# TUBA4A Tubulin alpha chain in Canis lupus [E2RBC3]

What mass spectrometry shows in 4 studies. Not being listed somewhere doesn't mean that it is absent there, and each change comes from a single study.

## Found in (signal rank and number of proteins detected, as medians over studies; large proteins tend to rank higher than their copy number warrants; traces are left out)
- SI-6 cells (Canis lupus familiaris with Influenza A virus); rank 630 of 1300 (1 study)
- MDCK cells (Canis lupus familiaris with Influenza A virus); rank 650 of 1300 (1 study)
- mammary tumor; rank 900 of 2000 (1 study)

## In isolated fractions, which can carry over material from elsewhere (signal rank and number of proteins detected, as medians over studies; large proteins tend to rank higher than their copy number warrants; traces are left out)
- jejunum, mucus; rank 62 of 3500 (1 study)
- distal colon, mucus; rank 68 of 3600 (1 study)
- proximal colon, mucus; rank 71 of 3200 (1 study)
- duodenum, mucus; rank 79 of 3300 (1 study)
- ileum, mucus; rank 120 of 3100 (1 study)
- cecum, mucus; rank 310 of 2700 (1 study)
- dog uterine stromal cells, extracellular vesicles; rank 590 of 2200 (1 study)